Polar metabolites in human blood plasma of healthy omnivores before a controlled-diet and gut-microbiota-depletion study

Healthy adult volunteers who habitually ate an omnivorous diet gave blood at the start of a controlled feeding study. The study went on to test how diet shapes the gut microbiome and its metabolites. Plasma was extracted with organic solvent and profiled by hydrophilic-interaction liquid chromatography–mass spectrometry in positive ion mode, for metabolites of known identity.

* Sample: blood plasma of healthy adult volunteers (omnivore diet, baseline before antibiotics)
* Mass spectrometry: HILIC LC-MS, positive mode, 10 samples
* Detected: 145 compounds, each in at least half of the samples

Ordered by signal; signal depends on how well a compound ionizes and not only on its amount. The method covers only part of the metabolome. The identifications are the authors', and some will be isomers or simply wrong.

* Valine
* Leucine
* LPC 18:2
* Histidine
* Phenylalanine
* Isoleucine
* Tryptophan
* SDMA
* Ornithine
* Tyrosine
* LPC 20:4
* Dimethylarginine
* LPC 16:0
* Carnitine
* SM 18:1;O2/16:0
* Bilirubin
* Betaine
* Creatinine
* CAR 2:0
* LPC 18:0
* SM 18:1;O2/22:0
* LPC 18:1
* Proline
* Choline
* Phenylacetylglutamine
* Arginine
* 3-Aminoisobutanoic acid
* SM 18:1;O2/16:1
* SM 18:1;O2/14:0
* N-Acetylgalactosamine
* LPC 18:3
* Glutamine
* Phosphocholine
* DMGV
* SM 18:1;O2/20:0
* CAR 18:1
* Lysine
* SM 18:1;O2/18:0
* Uric acid
* Biliverdin
* LPC 20:3
* 5-Methylcytidine
* Myristoleic acid
* Creatine
* LPC 16:1
* Hypoxanthine
* Xanthosine
* 3-Dehydroxycarnitine
* CAR 3:0
* Piperine
* LPE 18:2
* Pseudouridine
* Taurine
* LPC 14:0
* LPE 18:0
* 1-Methylhistamine
* LPE 20:4
* SM 18:1;O2/18:1
* CAR 4:0
* LPC 22:6
* Pterin
* 5-Hydroxymethyl-4-methyluracil
* Acetaminophen
* Methionine
* Alanine
* N6,N6,N6-Trimethyllysine
* N-Methylproline
* LPE 18:1
* CAR 10:0
* Imidazoleacetic acid
* N1-Methyl-2-pyridone-5-carboxamide
* LPE 16:0
* Hypotaurine
* LPC O-16:1
* Trimethylamine N-oxide
* Homocitrulline
* Citrulline
* CAR 14:1
* 1-Methylnicotinamide
* CAR 5:0
* Methyl N-methylanthranilate
* CAR 12:1
* Threonine
* 3-Methylhistidine
* N1-Acetylspermidine
* N-Monomethylarginine
* CAR 16:0
* CAR 14:2
* CAR 12:0
* Indole
* LPC O-18:1
* LPC 22:5
* Urocanic acid
* Asparagine
* CAR 8:0
* Guanine
* Dimethylglycine
* 7-Methylguanine
* CAR 18:2
* Indoleacetic acid
* Glycerophosphocholine
* 2-Methylguanosine
* Hydroxyproline
* LPE 20:1
* N2,N2-Dimethylguanosine
* N4-Acetylcytidine
* Nicotinamide
* Pipecolic acid
* CAR 14:0
* CAR 26:0
* Serine
* LPC 20:1
* 1-Methylguanine
* LPC 24:0
* Glycine
* 1-Methyladenosine
* LPE 18:3
* Glutamic acid
* CAR DC5:0
* CAR 6:0
* LPC 22:4
* GABA
* CAR 5:1
* Guanidoacetic acid
* N-Acetyltryptophan
* Kynurenic acid
* N-Acetylputrescine
* N6-Acetyllysine
* Sphingosine
* Thyroxine
* CAR 18:0
* N-Acetylarginine
* Xanthine
* Methionine sulfoxide
* Ureidopropionic acid
* 6,8-Dihydroxypurine
* 4-Hydroxy-3-methylacetophenone
* CAR DC3:0(2Me)
* Putrescine
* N1,N12-Diacetylspermine
* Linoleoyl ethanolamide
* Sphinganine
* 4-Aminohippuric acid
* Imidazolepropionic acid
* N-Lauroylglycine

Branched-chain and aromatic amino acids give the strongest signals, followed by lysophosphatidylcholines, sphingomyelins, carnitine and dimethylarginines. Diet- and microbe-derived compounds also appear, including piperine from black pepper, trimethylamine N-oxide and phenylacetylglutamine. Acetaminophen, a common over-the-counter drug, is detected too. Compounds ionize with very different efficiency, so ranks across chemical classes are not a guide to molar amounts.